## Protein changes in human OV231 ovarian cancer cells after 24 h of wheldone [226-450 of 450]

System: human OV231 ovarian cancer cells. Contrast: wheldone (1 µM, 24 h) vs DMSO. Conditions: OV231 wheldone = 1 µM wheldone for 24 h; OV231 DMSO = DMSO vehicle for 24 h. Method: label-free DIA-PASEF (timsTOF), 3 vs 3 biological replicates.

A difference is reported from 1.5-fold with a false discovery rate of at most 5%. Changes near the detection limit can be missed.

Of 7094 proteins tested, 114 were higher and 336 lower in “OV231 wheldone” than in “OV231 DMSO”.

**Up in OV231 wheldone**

| gene name | accession | fold change | replicates agreeing | q |
| --- | --- | --- | --- | --- |
| BOLA3 | Q53S33 | 1.5x | 3/3 | 0.02 |
| ACOT13 | Q9NPJ3 | 1.5x | 3/3 | 0.01 |

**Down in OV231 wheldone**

| gene name | accession | fold change | replicates agreeing | q |
| --- | --- | --- | --- | --- |
| SNRPD3 | P62318 | 1.7x | 3/3 | 0.0005 |
| NR0B1 | P51843 | 1.7x | 3/3 | 0.0003 |
| RBM10 | P98175 | 1.7x | 3/3 | 0.0001 |
| KNOP1 | Q1ED39 | 1.7x | 3/3 | 0.001 |
| SPICE1 | Q8N0Z3 | 1.7x | 3/3 | 0.008 |
| TENT5A | Q96IP4 | 1.7x | 3/3 | 0.001 |
| TPR | P12270 | 1.7x | 3/3 | 0.0002 |
| ZCCHC8 | Q6NZY4 | 1.7x | 3/3 | 0.0004 |
| CEP290 | O15078 | 1.7x | 3/3 | 0.003 |
| TMEM30B | Q3MIR4 | 1.7x | 3/3 | 0.001 |
| CDK12 | Q9NYV4 | 1.7x | 3/3 | 0.0003 |
| APOBEC3B | Q9UH17 | 1.6x | 3/3 | 0.0002 |
| PHF3 | Q92576 | 1.6x | 3/3 | 0.0002 |
| ZCRB1 | Q8TBF4 | 1.6x | 3/3 | 0.01 |
| DDX56 | Q9NY93 | 1.6x | 3/3 | 0.0002 |
| PPP1R10 | Q96QC0 | 1.6x | 3/3 | 0.0002 |
| CPSF3 | Q9UKF6 | 1.6x | 3/3 | 0.0008 |
| ZC3H14 | Q6PJT7 | 1.6x | 3/3 | 0.0003 |
| TFDP1 | Q14186 | 1.6x | 3/3 | 0.009 |
| SCAF11 | Q99590 | 1.6x | 3/3 | 0.0002 |
| DDX54 | Q8TDD1 | 1.6x | 3/3 | 0.0002 |
| CEP78 | Q5JTW2 | 1.6x | 3/3 | 0.008 |
| KHDRBS1 | Q07666 | 1.6x | 3/3 | 0.0006 |
| REST | Q13127 | 1.6x | 3/3 | 0.01 |
| RSL24D1 | Q9UHA3 | 1.6x | 3/3 | 0.0002 |
| INA | Q16352 | 1.6x | 3/3 | 0.002 |
| RRP36 | Q96EU6 | 1.6x | 3/3 | 0.0004 |
| RIF1 | Q5UIP0 | 1.6x | 3/3 | 0.0004 |
| PRDM2 | Q13029 | 1.6x | 3/3 | 0.001 |
| CPSF7 | Q8N684 | 1.6x | 3/3 | 0.0003 |
| NOC2L | Q9Y3T9 | 1.6x | 3/3 | 0.0002 |
| THOC1 | Q96FV9 | 1.6x | 3/3 | 0.0002 |
| CSTF2 | P33240 | 1.6x | 3/3 | 0.0005 |
| RBM17 | Q96I25 | 1.6x | 3/3 | 0.0002 |
| RBM25 | P49756 | 1.6x | 3/3 | 0.0002 |
| RRP1B | Q14684 | 1.6x | 3/3 | 0.0002 |
| NUDT16L1 | Q9BRJ7 | 1.6x | 3/3 | 0.0002 |
| STRBP | Q96SI9 | 1.6x | 3/3 | 0.0002 |
| ZFAND5 | O76080 | 1.6x | 3/3 | 0.03 |
| NUP188 | Q5SRE5 | 1.6x | 3/3 | 0.0002 |
| KLHL9 | Q9P2J3 | 1.6x | 3/3 | 0.01 |
| FNDC3B | Q53EP0 | 1.6x | 3/3 | 0.0005 |
| DAPK3 | O43293 | 1.6x | 3/3 | 0.007 |
| ARID4A | P29374 | 1.6x | 3/3 | 0.002 |
| DDX31 | Q9H8H2 | 1.6x | 3/3 | 0.0003 |
| BACH1 | O14867 | 1.6x | 3/3 | 0.02 |
| SLC25A39 | Q9BZJ4 | 1.6x | 3/3 | 0.004 |
| NOC4L | Q9BVI4 | 1.6x | 3/3 | 0.0003 |
| PRP4K | Q13523 | 1.6x | 3/3 | 0.0002 |
| SCAF1 | Q9H7N4 | 1.6x | 3/3 | 0.0004 |
| BRMS1 | Q9HCU9 | 1.6x | 3/3 | 0.01 |
| MED15 | Q96RN5 | 1.6x | 3/3 | 0.0006 |
| SCD | O00767 | 1.6x | 3/3 | 0.0004 |
| SFSWAP | Q12872 | 1.6x | 3/3 | 0.0002 |
| MEOX1 | P50221 | 1.6x | 3/3 | 0.001 |
| PKP1 | Q13835 | 1.6x | 3/3 | 0.01 |
| DDX49 | Q9Y6V7 | 1.6x | 3/3 | 0.0002 |
| SF3B1 | O75533 | 1.6x | 3/3 | 0.0002 |
| NOLC1 | Q14978 | 1.6x | 3/3 | 0.0003 |
| ZC3H4 | Q9UPT8 | 1.6x | 3/3 | 0.002 |
| MED9 | Q9NWA0 | 1.6x | 3/3 | 0.01 |
| ZRSR2 | Q15696 | 1.6x | 3/3 | 0.004 |
| U2SURP | O15042 | 1.6x | 3/3 | 0.0002 |
| ZNF106 | Q9H2Y7 | 1.6x | 3/3 | 0.003 |
| GLT8D2 | Q9H1C3 | 1.6x | 3/3 | 0.0004 |
| THOC7 | Q6I9Y2 | 1.6x | 3/3 | 0.0008 |
| MLLT1 | Q03111 | 1.6x | 3/3 | 0.001 |
| DLG5 | Q8TDM6 | 1.6x | 3/3 | 0.004 |
| SUGP1 | Q8IWZ8 | 1.6x | 3/3 | 0.001 |
| DDX42 | Q86XP3 | 1.6x | 3/3 | 0.0002 |
| PDS5B | Q9NTI5 | 1.6x | 3/3 | 0.0002 |
| UTP20 | O75691 | 1.6x | 3/3 | 0.0002 |
| VIRMA | Q69YN4 | 1.6x | 3/3 | 0.0002 |
| FTSJ3 | Q8IY81 | 1.6x | 3/3 | 0.0002 |
| PRPF40A | O75400 | 1.6x | 3/3 | 0.0002 |
| TAF2 | Q6P1X5 | 1.6x | 3/3 | 0.003 |
| ZFHX3 | Q15911 | 1.6x | 3/3 | 0.0007 |
| NUP205 | Q92621 | 1.6x | 3/3 | 0.0001 |
| ISG20L2 | Q9H9L3 | 1.6x | 3/3 | 0.0002 |
| U2AF2 | P26368 | 1.6x | 3/3 | 0.0003 |
| ESCO2 | Q56NI9 | 1.6x | 3/3 | 0.03 |
| SART1 | O43290 | 1.6x | 3/3 | 0.0002 |
| REXO4 | Q9GZR2 | 1.6x | 3/3 | 0.0005 |
| SGMS1 | Q86VZ5 | 1.6x | 2/2 | 0.04 |
| SMARCC2 | Q8TAQ2 | 1.6x | 3/3 | 0.0002 |
| NOP14 | P78316 | 1.6x | 3/3 | 0.0002 |
| UTP3 | Q9NQZ2 | 1.6x | 3/3 | 0.0006 |
| ATF6B | Q99941 | 1.6x | 3/3 | 0.02 |
| SREBF1 | P36956 | 1.6x | 3/3 | 0.004 |
| SIN3A | Q96ST3 | 1.6x | 3/3 | 0.001 |
| NIFK | Q9BYG3 | 1.6x | 3/3 | 0.0003 |
| R3HCC1L | Q7Z5L2 | 1.6x | 3/3 | 0.01 |
| XYLT2 | Q9H1B5 | 1.6x | 3/3 | 0.01 |
| NPAT | Q14207 | 1.6x | 3/3 | 0.02 |
| MAZ | P56270 | 1.6x | 3/3 | 0.0003 |
| ZKSCAN1 | P17029 | 1.6x | 3/3 | 0.001 |
| NGDN | Q8NEJ9 | 1.6x | 3/3 | 0.0002 |
| DDX39B | Q13838 | 1.6x | 3/3 | 0.0003 |
| SIPA1L1 | O43166 | 1.6x | 3/3 | 0.006 |
| POLR2I | P36954 | 1.6x | 3/3 | 0.003 |
| SNRPC | P09234 | 1.6x | 3/3 | 0.0002 |
| EBNA1BP2 | Q99848 | 1.6x | 3/3 | 0.0009 |
| NUP153 | P49790 | 1.6x | 3/3 | 0.0002 |
| ZNF24 | P17028 | 1.6x | 3/3 | 0.004 |
| MED1 | Q15648 | 1.6x | 3/3 | 0.0009 |
| C5orf24 | Q7Z6I8 | 1.6x | 3/3 | 0.003 |
| VLDLR | P98155 | 1.6x | 3/3 | 0.004 |
| LSM3 | P62310 | 1.6x | 3/3 | 0.02 |
| WDR82 | Q6UXN9 | 1.6x | 3/3 | 0.0003 |
| HMGXB4 | Q9UGU5 | 1.6x | 3/3 | 0.005 |
| SNRNP40 | Q96DI7 | 1.6x | 3/3 | 0.004 |
| NHSL3 | Q9P206 | 1.6x | 3/3 | 0.004 |
| SIN3B | O75182 | 1.6x | 3/3 | 0.0008 |
| SETD2 | Q9BYW2 | 1.6x | 3/3 | 0.002 |
| STAG2 | Q8N3U4 | 1.6x | 3/3 | 0.0003 |
| MMTAG2 | Q9BU76 | 1.6x | 3/3 | 0.0004 |
| RPF2 | Q9H7B2 | 1.6x | 3/3 | 0.0008 |
| CHERP | Q8IWX8 | 1.6x | 3/3 | 0.0003 |
| DDX24 | Q9GZR7 | 1.6x | 3/3 | 0.0002 |
| CHST12 | Q9NRB3 | 1.6x | 3/3 | 0.006 |
| SNRNP27 | Q8WVK2 | 1.6x | 3/3 | 0.002 |
| SNRNP70 | P08621 | 1.6x | 3/3 | 0.0003 |
| PPIL2 | Q13356 | 1.6x | 3/3 | 0.0004 |
| DOT1L | Q8TEK3 | 1.6x | 3/3 | 0.02 |
| ARID2 | Q68CP9 | 1.6x | 3/3 | 0.003 |
| WTAP | Q15007 | 1.6x | 3/3 | 0.0005 |
| LAMA1 | P25391 | 1.6x | 3/3 | 0.04 |
| RBFOX2/RBFOX1 | O43251 | 1.5x | 3/3 | 0.0002 |
| FIP1L1 | Q6UN15 | 1.5x | 3/3 | 0.0006 |
| EXOSC5 | Q9NQT4 | 1.5x | 3/3 | 0.001 |
| DOCK10 | Q96BY6 | 1.5x | 3/3 | 0.0008 |
| RAD21 | O60216 | 1.5x | 3/3 | 0.0002 |
| UTP14A | Q9BVJ6 | 1.5x | 3/3 | 0.0004 |
| SYF2 | O95926 | 1.5x | 3/3 | 0.002 |
| RBM41 | Q96IZ5 | 1.5x | 3/3 | 0.009 |
| PRPF31 | Q8WWY3 | 1.5x | 3/3 | 0.001 |
| DUSP11 | O75319 | 1.5x | 3/3 | 0.0004 |
| NR2C2 | P49116 | 1.5x | 3/3 | 0.02 |
| PAX9 | P55771 | 1.5x | 3/3 | 0.0009 |
| NFKBIA | P25963 | 1.5x | 3/3 | 0.03 |
| DCAF13 | Q9NV06 | 1.5x | 3/3 | 0.0002 |
| BOD1L1 | Q8NFC6 | 1.5x | 3/3 | 0.002 |
| RBM22 | Q9NW64 | 1.5x | 3/3 | 0.0009 |
| QKI | Q96PU8 | 1.5x | 3/3 | 0.0007 |
| XRN2 | Q9H0D6 | 1.5x | 3/3 | 0.0002 |
| BCLAF3 | A2AJT9 | 1.5x | 3/3 | 0.006 |
| ZNF609 | O15014 | 1.5x | 3/3 | 0.02 |
| ZBTB7B | O15156 | 1.5x | 3/3 | 0.009 |
| ZNF318 | Q5VUA4 | 1.5x | 3/3 | 0.005 |
| PTBP1 | P26599 | 1.5x | 3/3 | 0.0003 |
| RPL22L1 | Q6P5R6 | 1.5x | 3/3 | 0.001 |
| SLX9 | Q9NSI2 | 1.5x | 3/3 | 0.003 |
| ESF1 | Q9H501 | 1.5x | 3/3 | 0.0004 |
| CSTF1 | Q05048 | 1.5x | 3/3 | 0.0003 |
| SCAF4 | O95104 | 1.5x | 3/3 | 0.0004 |
| SNRPB | P14678 | 1.5x | 3/3 | 0.0003 |
| MED14 | O60244 | 1.5x | 3/3 | 0.005 |
| ZNF346 | Q9UL40 | 1.5x | 3/3 | 0.0009 |
| CIZ1 | Q9ULV3 | 1.5x | 3/3 | 0.002 |
| DDX23 | Q9BUQ8 | 1.5x | 3/3 | 0.0003 |
| SNRPE | P62304 | 1.5x | 3/3 | 0.003 |
| SF3B3 | Q15393 | 1.5x | 3/3 | 0.0002 |
| ZNF593 | O00488 | 1.5x | 3/3 | 0.01 |
| POLR2G | P62487 | 1.5x | 3/3 | 0.006 |
| POLDIP3 | Q9BY77 | 1.5x | 3/3 | 0.0002 |
| SUCO | Q9UBS9 | 1.5x | 3/3 | 0.007 |
| PKP4 | Q99569 | 1.5x | 3/3 | 0.007 |
| SLC23A2 | Q9UGH3 | 1.5x | 3/3 | 0.04 |
| PHC3 | Q8NDX5 | 1.5x | 3/3 | 0.0003 |
| ACIN1 | Q9UKV3 | 1.5x | 3/3 | 0.0004 |
| AATF | Q9NY61 | 1.5x | 3/3 | 0.0005 |
| BRIX1 | Q8TDN6 | 1.5x | 3/3 | 0.001 |
| PLBD1 | Q6P4A8 | 1.5x | 3/3 | 0.04 |
| WDR46 | O15213 | 1.5x | 3/3 | 0.0004 |
| FYTTD1 | Q96QD9 | 1.5x | 3/3 | 0.02 |
| GNL3 | Q9BVP2 | 1.5x | 3/3 | 0.0005 |
| POLR2A | P24928 | 1.5x | 3/3 | 0.0002 |
| NABP2 | Q9BQ15 | 1.5x | 3/3 | 0.02 |
| SHKBP1 | Q8TBC3 | 1.5x | 3/3 | 0.04 |
| ENTPD6 | O75354 | 1.5x | 3/3 | 0.009 |
| DMAC1 | Q96GE9 | 1.5x | 3/3 | 0.005 |
| MPHOSPH10 | O00566 | 1.5x | 3/3 | 0.0002 |
| RRP7A | Q9Y3A4 | 1.5x | 3/3 | 0.0008 |
| SPATS2L | Q9NUQ6 | 1.5x | 3/3 | 0.002 |
| PLEKHH3 | Q7Z736 | 1.5x | 3/3 | 0.01 |
| BRD4 | O60885 | 1.5x | 3/3 | 0.0003 |
| POLR2D | O15514 | 1.5x | 3/3 | 0.004 |
| ZNF740 | Q8NDX6 | 1.5x | 3/3 | 0.01 |
| MFAP1 | P55081 | 1.5x | 3/3 | 0.0004 |
| CEP131 | Q9UPN4 | 1.5x | 3/3 | 0.005 |
| ZMYM3 | Q14202 | 1.5x | 3/3 | 0.0005 |
| UTP11 | Q9Y3A2 | 1.5x | 3/3 | 0.0009 |
| ZNF148 | Q9UQR1 | 1.5x | 3/3 | 0.0007 |
| TIPIN | Q9BVW5 | 1.5x | 3/3 | 0.02 |
| WIZ | O95785 | 1.5x | 3/3 | 0.001 |
| PAXIP1 | Q6ZW49 | 1.5x | 3/3 | 0.04 |
| ABTB1 | Q969K4 | 1.5x | 3/3 | 0.05 |
| RBMS1 | P29558 | 1.5x | 3/3 | 0.001 |
| SF3B6 | Q9Y3B4 | 1.5x | 3/3 | 0.0003 |
| NUP93 | Q8N1F7 | 1.5x | 3/3 | 0.0003 |
| LSM2 | Q9Y333 | 1.5x | 3/3 | 0.002 |
| PPAN | Q9NQ55 | 1.5x | 3/3 | 0.0003 |
| SF3B2 | Q13435 | 1.5x | 3/3 | 0.0007 |
| ATF6 | P18850 | 1.5x | 3/3 | 0.01 |
| DHX15 | O43143 | 1.5x | 3/3 | 0.0002 |
| CCDC59 | Q9P031 | 1.5x | 3/3 | 0.009 |
| NOL6 | Q9H6R4 | 1.5x | 3/3 | 0.0003 |
| SON | P18583 | 1.5x | 3/3 | 0.0003 |
| RPP38 | P78345 | 1.5x | 3/3 | 0.008 |
| PES1 | O00541 | 1.5x | 3/3 | 0.0003 |
| IMP3 | Q9NV31 | 1.5x | 3/3 | 0.0008 |
| PUM1 | Q14671 | 1.5x | 3/3 | 0.0006 |
| BOP1 | Q14137 | 1.5x | 3/3 | 0.0005 |
| SF3A3 | Q12874 | 1.5x | 3/3 | 0.0003 |
| SLC6A6 | P31641 | 1.5x | 3/3 | 0.005 |
| TACC1 | O75410 | 1.5x | 3/3 | 0.001 |
| RBM34 | P42696 | 1.5x | 3/3 | 0.0006 |
| TRIP11 | Q15643 | 1.5x | 3/3 | 0.0008 |
| SREK1 | Q8WXA9 | 1.5x | 3/3 | 0.008 |
| MED23 | Q9ULK4 | 1.5x | 3/3 | 0.001 |
| SF3A1 | Q15459 | 1.5x | 3/3 | 0.0002 |
| PHF5A | Q7RTV0 | 1.5x | 3/3 | 0.003 |
| PTPRS | Q13332 | 1.5x | 3/3 | 0.0008 |